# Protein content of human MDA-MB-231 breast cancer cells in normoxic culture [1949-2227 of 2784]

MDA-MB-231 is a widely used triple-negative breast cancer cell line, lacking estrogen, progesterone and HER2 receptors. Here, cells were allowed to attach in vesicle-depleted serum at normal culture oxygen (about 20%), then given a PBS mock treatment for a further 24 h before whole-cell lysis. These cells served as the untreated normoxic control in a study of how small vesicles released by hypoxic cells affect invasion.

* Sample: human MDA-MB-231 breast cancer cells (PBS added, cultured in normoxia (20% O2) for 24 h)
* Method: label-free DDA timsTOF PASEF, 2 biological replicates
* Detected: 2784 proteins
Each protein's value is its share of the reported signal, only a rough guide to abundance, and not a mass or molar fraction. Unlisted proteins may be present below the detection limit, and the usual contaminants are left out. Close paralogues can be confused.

IDI1 (Isopentenyl-diphosphate Delta-isomerase 1): 17 ppm, detected in 1 of 2; ARHGEF1 (Rho guanine nucleotide exchange factor 1): 17 ppm; UTP14A (U3 small nucleolar RNA-associated protein 14 homolog A): 17 ppm; PPAN (Suppressor of SWI4 1 homolog): 17 ppm; GRIPAP1 (GRIP1-associated protein 1): 17 ppm, detected in 1 of 2; PGM3 (Phosphoacetylglucosamine mutase): 17 ppm; PTGR2 (Prostaglandin reductase 2): 17 ppm; EIF3J (Eukaryotic translation initiation factor 3 subunit J): 17 ppm; RIF1 (Telomere-associated protein RIF1): 17 ppm.
NOL7 (U3 small nucleolar RNA-associated protein NOL7): 17 ppm, detected in 1 of 2; ALG5 (Dolichyl-phosphate beta-glucosyltransferase): 17 ppm, detected in 1 of 2; NDUFA2 (NADH dehydrogenase [ubiquinone] 1 alpha subcomplex subunit 2): 17 ppm, detected in 1 of 2; MTHFD1L (Monofunctional C1-tetrahydrofolate synthase, mitochondrial): 17 ppm; TOR4A (Torsin-4A): 17 ppm, detected in 1 of 2; MRPS26 (Small ribosomal subunit protein mS26): 17 ppm; PPT1 (Palmitoyl-protein thioesterase 1): 16 ppm; ZPR1 (Zinc finger protein ZPR1): 16 ppm; CD2AP (CD2-associated protein): 16 ppm.
EXOSC1 (Exosome complex component CSL4): 16 ppm; ZFPL1 (Zinc finger protein-like 1): 16 ppm; LAMB3 (Laminin subunit beta-3): 16 ppm; HMBS (Porphobilinogen deaminase): 16 ppm; MYADM (Myeloid-associated differentiation marker): 16 ppm, detected in 1 of 2; MRPL9 (Large ribosomal subunit protein bL9m): 16 ppm; NECTIN2 (Nectin-2): 16 ppm; GEMIN4 (Gem-associated protein 4): 16 ppm; GATAD2A (Transcriptional repressor p66-alpha): 16 ppm, detected in 1 of 2.
ASNS (Asparagine synthetase [glutamine-hydrolyzing]): 16 ppm; COPS8 (COP9 signalosome complex subunit 8): 16 ppm; KIF23 (Kinesin-like protein KIF23): 16 ppm, detected in 1 of 2; EHD4 (EH domain-containing protein 4): 16 ppm; NDUFA8 (NADH dehydrogenase [ubiquinone] 1 alpha subcomplex subunit 8): 16 ppm, detected in 1 of 2; NT5C (5'(3')-deoxyribonucleotidase, cytosolic type): 16 ppm; ATP6V0D1 (V-type proton ATPase subunit d 1): 16 ppm, detected in 1 of 2; RFC4 (Replication factor C subunit 4): 16 ppm, detected in 1 of 2; ALG1 (Chitobiosyldiphosphodolichol beta-mannosyltransferase): 16 ppm, detected in 1 of 2.
KEAP1 (Kelch-like ECH-associated protein 1): 16 ppm; AUP1 (Lipid droplet-regulating VLDL assembly factor AUP1): 16 ppm, detected in 1 of 2; RIOX1 (Ribosomal oxygenase 1): 16 ppm; TFG (Protein TFG): 16 ppm; GNA13 (Guanine nucleotide-binding protein subunit alpha-13): 16 ppm, detected in 1 of 2; NUP88 (Nuclear pore complex protein Nup88): 16 ppm; DHRS7 (Dehydrogenase/reductase SDR family member 7): 16 ppm, detected in 1 of 2; CUL4B (Cullin-4B): 16 ppm; NUDT3 (Diphosphoinositol polyphosphate phosphohydrolase 1): 16 ppm.
TMEM30A (Cell cycle control protein 50A): 16 ppm, detected in 1 of 2; APIP (Methylthioribulose-1-phosphate dehydratase): 16 ppm; CSTF3 (Cleavage stimulation factor subunit 3): 16 ppm; AZGP1 (Zinc-alpha-2-glycoprotein): 16 ppm, detected in 1 of 2; TBCB (Tubulin-folding cofactor B): 15 ppm; LEMD3 (Inner nuclear membrane protein Man1): 15 ppm, detected in 1 of 2; LYZ (Lysozyme C): 15 ppm; NGDN (Neuroguidin): 15 ppm, detected in 1 of 2; MAIP1 (m-AAA protease-interacting protein 1, mitochondrial): 15 ppm, detected in 1 of 2.
PGP (Glycerol-3-phosphate phosphatase): 15 ppm, detected in 1 of 2; RBMS2 (RNA-binding motif, single-stranded-interacting protein 2): 15 ppm; DNAJB11 (DnaJ homolog subfamily B member 11): 15 ppm; MRPL33 (Large ribosomal subunit protein bL33m): 15 ppm; RETSAT (All-trans-retinol 13,14-reductase): 15 ppm, detected in 1 of 2; ACBD3 (Golgi resident protein GCP60): 15 ppm; PPP4R3A (Serine/threonine-protein phosphatase 4 regulatory subunit 3A): 15 ppm; RAB8B (Ras-related protein Rab-8B): 15 ppm, detected in 1 of 2; PDXP (Chronophin): 15 ppm.
DNAJB12 (DnaJ homolog subfamily B member 12): 15 ppm, detected in 1 of 2; PPP4R2 (Serine/threonine-protein phosphatase 4 regulatory subunit 2): 15 ppm; RBM22 (Pre-mRNA-splicing factor RBM22): 15 ppm; RBFOX3 (RNA binding protein fox-1 homolog 3): 15 ppm; SLC35F2 (Solute carrier family 35 member F2): 15 ppm; AMFR (E3 ubiquitin-protein ligase AMFR): 15 ppm, detected in 1 of 2; RBM17 (Splicing factor 45): 15 ppm, detected in 1 of 2; PRRC2C (Protein PRRC2C): 15 ppm; CCDC43 (Coiled-coil domain-containing protein 43): 15 ppm.
RMDN3 (Regulator of microtubule dynamics protein 3): 15 ppm, detected in 1 of 2; DCPS (m7GpppX diphosphatase): 15 ppm; TBRG4 (FAST kinase domain-containing protein 4): 15 ppm; ZNF384 (Zinc finger protein 384): 15 ppm, detected in 1 of 2; IK (Protein Red): 15 ppm, detected in 1 of 2; NDUFS4 (NADH dehydrogenase [ubiquinone] iron-sulfur protein 4, mitochondrial): 15 ppm, detected in 1 of 2; TCEA1 (Transcription elongation factor A protein 1): 15 ppm; SAMHD1 (Deoxynucleoside triphosphate triphosphohydrolase SAMHD1): 15 ppm; USP7 (Ubiquitin carboxyl-terminal hydrolase 7): 15 ppm.
TMEM106B (Transmembrane protein 106B): 15 ppm; DIAPH1 (Protein diaphanous homolog 1): 15 ppm; GRWD1 (Glutamate-rich WD repeat-containing protein 1): 15 ppm; NUP85 (Nuclear pore complex protein Nup85): 15 ppm; PRPH (Peripherin): 15 ppm, detected in 1 of 2; TOMM22 (Mitochondrial import receptor subunit TOM22 homolog): 15 ppm; HRAS (GTPase HRas): 15 ppm; PTBP3 (Polypyrimidine tract-binding protein 3): 15 ppm, detected in 1 of 2; SMARCA1 (SWI/SNF-related matrix-associated actin-dependent regulator of chromatin subfamily A member 1): 15 ppm.
RBM34 (RNA-binding protein 34): 14 ppm; CARHSP1 (Calcium-regulated heat-stable protein 1): 14 ppm, detected in 1 of 2; CDC40 (Pre-mRNA-processing factor 17): 14 ppm; SCRIB (Protein scribble homolog): 14 ppm, detected in 1 of 2; UBXN1 (UBX domain-containing protein 1): 14 ppm, detected in 1 of 2; OXCT1 (Succinyl-CoA:3-ketoacid coenzyme A transferase 1, mitochondrial): 14 ppm; STRN (Striatin): 14 ppm; SP100 (Nuclear autoantigen Sp-100): 14 ppm; CLIC6 (Chloride intracellular channel protein 6): 14 ppm, detected in 1 of 2.
WDR64 (WD repeat-containing protein 64): 14 ppm, detected in 1 of 2; VPS4B (Vacuolar protein sorting-associated protein 4B): 14 ppm; THOC6 (THO complex subunit 6): 14 ppm, detected in 1 of 2; KIF2C (Kinesin-like protein KIF2C): 14 ppm; PBK (Lymphokine-activated killer T-cell-originated protein kinase): 14 ppm, detected in 1 of 2; IDH3B (Isocitrate dehydrogenase [NAD] subunit beta, mitochondrial): 14 ppm, detected in 1 of 2; BZW1 (eIF5-mimic protein 2): 14 ppm, detected in 1 of 2; SRPK2 (SRSF protein kinase 2): 14 ppm, detected in 1 of 2; HNRNPH2 (Heterogeneous nuclear ribonucleoprotein H2): 14 ppm.
COPS6 (COP9 signalosome complex subunit 6): 14 ppm; ITPA (Inosine triphosphate pyrophosphatase): 14 ppm; SUCLA2 (Succinate--CoA ligase [ADP-forming] subunit beta, mitochondrial): 14 ppm; VAMP3/VAMP2 (Vesicle-associated membrane protein 3): 14 ppm; FKBP5 (Peptidyl-prolyl cis-trans isomerase FKBP5): 14 ppm; DPYD (Dihydropyrimidine dehydrogenase [NADP(+)]): 14 ppm, detected in 1 of 2; BZW2 (eIF5-mimic protein 1): 14 ppm; OGFOD1 (Prolyl 3-hydroxylase OGFOD1): 14 ppm; PIP4K2A (Phosphatidylinositol 5-phosphate 4-kinase type-2 alpha): 14 ppm.
EMC4 (ER membrane protein complex subunit 4): 14 ppm, detected in 1 of 2; TXNDC9 (Thioredoxin domain-containing protein 9): 14 ppm; CDC73 (Parafibromin): 14 ppm; DDAH2 (Putative hydrolase DDAH2): 14 ppm, detected in 1 of 2; TMEM201 (Transmembrane protein 201): 14 ppm; DSG2 (Desmoglein-2): 14 ppm; POLR1B (DNA-directed RNA polymerase I subunit RPA2): 14 ppm; DNAJC1 (DnaJ homolog subfamily C member 1): 14 ppm; HAGH (Hydroxyacylglutathione hydrolase, mitochondrial): 14 ppm, detected in 1 of 2.
COMT (Catechol O-methyltransferase): 13 ppm; SMARCC2 (SWI/SNF complex subunit SMARCC2): 13 ppm, detected in 1 of 2; ALDH16A1 (Aldehyde dehydrogenase family 16 member A1): 13 ppm, detected in 1 of 2; STXBP3 (Syntaxin-binding protein 3): 13 ppm, detected in 1 of 2; NES (Nestin): 13 ppm; PPP4C (Serine/threonine-protein phosphatase 4 catalytic subunit): 13 ppm, detected in 1 of 2; GNPDA1 (Glucosamine-6-phosphate deaminase 1): 13 ppm, detected in 1 of 2; GNPAT (Dihydroxyacetone phosphate acyltransferase): 13 ppm, detected in 1 of 2; NKRF (NF-kappa-B-repressing factor): 13 ppm, detected in 1 of 2.
ANTXR2 (Anthrax toxin receptor 2): 13 ppm; LARP4B (La-related protein 4B): 13 ppm; MRPS11 (Small ribosomal subunit protein uS11m): 13 ppm; RBBP5 (Retinoblastoma-binding protein 5): 13 ppm; MRPL18 (Large ribosomal subunit protein uL18m): 13 ppm; TMUB1 (Transmembrane and ubiquitin-like domain-containing protein 1): 13 ppm, detected in 1 of 2; COX15 (Heme A synthase COX15): 13 ppm, detected in 1 of 2; ACYP1 (Acylphosphatase-1): 13 ppm, detected in 1 of 2; SCARB1 (Scavenger receptor class B member 1): 13 ppm.
SZRD1 (SUZ RNA-binding domain-containing): 13 ppm; GGH (Gamma-glutamyl hydrolase): 13 ppm; PUS7 (Pseudouridylate synthase 7 homolog): 13 ppm; FCF1 (rRNA-processing protein FCF1 homolog): 13 ppm; NDUFS7 (NADH dehydrogenase [ubiquinone] iron-sulfur protein 7, mitochondrial): 13 ppm, detected in 1 of 2; CYB5R1 (NADH-cytochrome b5 reductase 1): 13 ppm, detected in 1 of 2; SUPT5H (Transcription elongation factor SPT5): 13 ppm; ADISSP (Adipose-secreted signaling protein): 13 ppm; U2SURP (U2 snRNP-associated SURP motif-containing protein): 13 ppm.
MRPS33 (Small ribosomal subunit protein mS33): 13 ppm, detected in 1 of 2; FASTKD2 (FAST kinase domain-containing protein 2, mitochondrial): 13 ppm; MAK16 (Protein MAK16 homolog): 13 ppm; RPAP3 (RNA polymerase II-associated protein 3): 13 ppm; TBCD (Tubulin-specific chaperone D): 13 ppm; CENPV (Centromere protein V): 13 ppm, detected in 1 of 2; NDUFB3 (NADH dehydrogenase [ubiquinone] 1 beta subcomplex subunit 3): 13 ppm, detected in 1 of 2; ARF1/ARF3 (ADP-ribosylation factor 1): 13 ppm; MAP1S (Microtubule-associated protein 1S): 13 ppm.
HTRA2 (Serine protease HTRA2, mitochondrial): 13 ppm; SLC12A2 (Solute carrier family 12 member 2): 13 ppm, detected in 1 of 2; SDC4 (Syndecan-4): 13 ppm; TFB2M (Dimethyladenosine transferase 2, mitochondrial): 13 ppm, detected in 1 of 2; ARG2 (Arginase-2, mitochondrial): 13 ppm; FKBP7 (Peptidyl-prolyl cis-trans isomerase FKBP7): 13 ppm; NUDT1 (Oxidized purine nucleoside triphosphate hydrolase): 13 ppm; PAPSS2 (Bifunctional 3'-phosphoadenosine 5'-phosphosulfate synthase 2): 13 ppm, detected in 1 of 2; LAMTOR1 (Ragulator complex protein LAMTOR1): 13 ppm.
EVI2B (Protein EVI2B): 13 ppm; MORF4L2 (Mortality factor 4-like protein 2): 13 ppm; RGS10 (Regulator of G-protein signaling 10): 12 ppm; XPO7 (Exportin-7): 12 ppm; UBA6 (Ubiquitin-like modifier-activating enzyme 6): 12 ppm, detected in 1 of 2; UHRF1 (E3 ubiquitin-protein ligase UHRF1): 12 ppm, detected in 1 of 2; HMGB3 (High mobility group protein B3): 12 ppm; PPA2 (Inorganic pyrophosphatase 2, mitochondrial): 12 ppm; GET3 (ATPase GET3): 12 ppm.
LNPEP (Leucyl-cystinyl aminopeptidase): 12 ppm, detected in 1 of 2; ACSL1 (Long-chain-fatty-acid--CoA ligase 1): 12 ppm, detected in 1 of 2; NHP2 (H/ACA ribonucleoprotein complex subunit 2): 12 ppm; MUCL1 (Mucin-like protein 1): 12 ppm, detected in 1 of 2; EHD1 (EH domain-containing protein 1): 12 ppm, detected in 1 of 2; TJP1 (Tight junction protein 1): 12 ppm; RBM28 (RNA-binding protein 28): 12 ppm; POLR1G (DNA-directed RNA polymerase I subunit RPA34): 12 ppm, detected in 1 of 2; PRPF38B (Pre-mRNA-splicing factor 38B): 12 ppm.
CREB1/ATF1 (Cyclic AMP-responsive element-binding protein 1): 12 ppm, detected in 1 of 2; CRYZL1 (Quinone oxidoreductase-like protein 1): 12 ppm, detected in 1 of 2; VKORC1L1 (Vitamin K epoxide reductase complex subunit 1-like protein 1): 12 ppm, detected in 1 of 2; NEK9 (Serine/threonine-protein kinase Nek9): 12 ppm; WDR18 (WD repeat-containing protein 18): 12 ppm, detected in 1 of 2; POP1 (Ribonucleases P/MRP protein subunit POP1): 12 ppm; KRI1 (Protein KRI1 homolog): 12 ppm; MRPL17 (Large ribosomal subunit protein bL17m): 12 ppm; ORMDL1/ORMDL2/ORMDL3 (ORM1-like protein 1): 12 ppm, detected in 1 of 2.
PARL (Presenilin-associated rhomboid-like protein, mitochondrial): 12 ppm, detected in 1 of 2; PRPF38A (Pre-mRNA-splicing factor 38A): 12 ppm, detected in 1 of 2; ZRANB2 (Zinc finger Ran-binding domain-containing protein 2): 12 ppm, detected in 1 of 2; STIM1 (Stromal interaction molecule 1): 12 ppm, detected in 1 of 2; TOR1A (Torsin-1A): 12 ppm, detected in 1 of 2; AGK (Acylglycerol kinase, mitochondrial): 12 ppm, detected in 1 of 2; TXNRD2 (Thioredoxin reductase 2, mitochondrial): 12 ppm; XAB2 (Pre-mRNA-splicing factor SYF1): 12 ppm; RPL22L1 (Ribosomal protein eL22-like): 12 ppm, detected in 1 of 2.
KIF11 (Kinesin-like protein KIF11): 12 ppm; TSPAN14 (Tetraspanin-14): 12 ppm; ALAD (Delta-aminolevulinic acid dehydratase): 12 ppm, detected in 1 of 2; TRAM1 (Translocating chain-associated membrane protein 1): 12 ppm, detected in 1 of 2; MRPS5 (Small ribosomal subunit protein uS5m): 12 ppm, detected in 1 of 2; APOBEC3C (DNA dC->dU-editing enzyme APOBEC-3C): 12 ppm; SNTB2 (Beta-2-syntrophin): 12 ppm; FOXP1 (Forkhead box protein P1): 12 ppm, detected in 1 of 2; TRMT10C (tRNA methyltransferase 10 homolog C): 11 ppm.
TSG101 (Tumor susceptibility gene 101 protein): 11 ppm; CHPF (Chondroitin sulfate synthase 2): 11 ppm, detected in 1 of 2; KLC1 (Kinesin light chain 1): 11 ppm, detected in 1 of 2; SH3KBP1 (SH3 domain-containing kinase-binding protein 1): 11 ppm; NCBP3 (Nuclear cap-binding protein subunit 3): 11 ppm, detected in 1 of 2; SAR1A (Small COPII coat GTPase SAR1A): 11 ppm, detected in 1 of 2; SLC31A1 (High affinity copper uptake protein 1): 11 ppm; CUL2 (Cullin-2): 11 ppm; AATF (Protein AATF): 11 ppm, detected in 1 of 2.
COPS5 (COP9 signalosome complex subunit 5): 11 ppm; PAPSS1 (Bifunctional 3'-phosphoadenosine 5'-phosphosulfate synthase 1): 11 ppm, detected in 1 of 2; SUZ12 (Polycomb protein SUZ12): 11 ppm; ENPP1 (Ectonucleotide pyrophosphatase/phosphodiesterase family member 1): 11 ppm; DNAJC7 (DnaJ homolog subfamily C member 7): 11 ppm; NUP153 (Nuclear pore complex protein Nup153): 11 ppm, detected in 1 of 2; TSPAN3 (Tetraspanin-3): 11 ppm; FAM98B (Protein FAM98B): 11 ppm; CCZ1/CCZ1B (Vacuolar fusion protein CCZ1 homolog): 11 ppm, detected in 1 of 2.
CHMP1A (Charged multivesicular body protein 1a): 11 ppm; PLAU (Urokinase-type plasminogen activator): 11 ppm; ABT1 (Activator of basal transcription 1): 11 ppm, detected in 1 of 2; RBM12 (RNA-binding protein 12): 11 ppm, detected in 1 of 2; UBE4A (Ubiquitin conjugation factor E4 A): 11 ppm; SMPD4 (Sphingomyelin phosphodiesterase 4): 11 ppm; DHX29 (ATP-dependent RNA helicase DHX29): 11 ppm; DYNLT1 (Dynein light chain Tctex-type 1): 11 ppm; HINT2 (Adenosine 5'-monophosphoramidase HINT2): 11 ppm.
PPP3CA/PPP3CB (Protein phosphatase 3 catalytic subunit alpha): 11 ppm; STAT3 (Signal transducer and activator of transcription 3): 11 ppm, detected in 1 of 2; RCL1 (RNA 3'-terminal phosphate cyclase-like protein): 11 ppm; AGPAT1 (1-acyl-sn-glycerol-3-phosphate acyltransferase alpha): 11 ppm, detected in 1 of 2; SEC31A (Protein transport protein Sec31A): 11 ppm; PLCB3 (1-phosphatidylinositol 4,5-bisphosphate phosphodiesterase beta-3): 11 ppm; KYAT3 (Kynurenine--oxoglutarate transaminase 3): 11 ppm; ACADSB (Short/branched chain specific acyl-CoA dehydrogenase, mitochondrial): 10 ppm; CUL4A (Cullin-4A): 10 ppm.
SPINT2 (Kunitz-type protease inhibitor 2): 10 ppm, detected in 1 of 2; LIG3 (DNA ligase 3): 10 ppm; UGDH (UDP-glucose 6-dehydrogenase): 10 ppm; SLC38A2 (Sodium-coupled neutral amino acid symporter 2): 10 ppm, detected in 1 of 2; STAMBP (STAM-binding protein): 10 ppm, detected in 1 of 2; RHEB (GTP-binding protein Rheb): 10 ppm; TBL1XR1/TBL1X (F-box-like/WD repeat-containing protein TBL1XR1): 10 ppm; ANLN (Anillin): 10 ppm, detected in 1 of 2; MRPL58 (Large ribosomal subunit protein mL62): 10 ppm.
JUN (Transcription factor Jun): 10 ppm; TAP2 (Antigen peptide transporter 2): 10 ppm, detected in 1 of 2; NCOA5 (Nuclear receptor coactivator 5): 10 ppm, detected in 1 of 2; COPS7B (COP9 signalosome complex subunit 7b): 10 ppm; AKR7A2 (Aflatoxin B1 aldehyde reductase member 2): 10 ppm; B3GAT3 (Galactosylgalactosylxylosylprotein 3-beta-glucuronosyltransferase 3): 10 ppm, detected in 1 of 2; WASF2 (Actin-binding protein WASF2): 10 ppm; GALNT7 (N-acetylgalactosaminyltransferase 7): 10 ppm, detected in 1 of 2; CD58 (Lymphocyte function-associated antigen 3): 10 ppm, detected in 1 of 2.
MORF4L1 (Mortality factor 4-like protein 1): 10 ppm; DUSP3 (Dual specificity protein phosphatase 3): 10 ppm; ATXN2 (Ataxin-2): 10 ppm, detected in 1 of 2; LRRC8E (Volume-regulated anion channel subunit LRRC8E): 9.9 ppm, detected in 1 of 2; FMNL1 (Formin-like protein 1): 9.9 ppm, detected in 1 of 2; NT5DC1 (5'-nucleotidase domain-containing protein 1): 9.9 ppm, detected in 1 of 2; MRPL1 (Large ribosomal subunit protein uL1m): 9.9 ppm; ENDOG (Endonuclease G, mitochondrial): 9.9 ppm; MAX (Protein max): 9.8 ppm, detected in 1 of 2.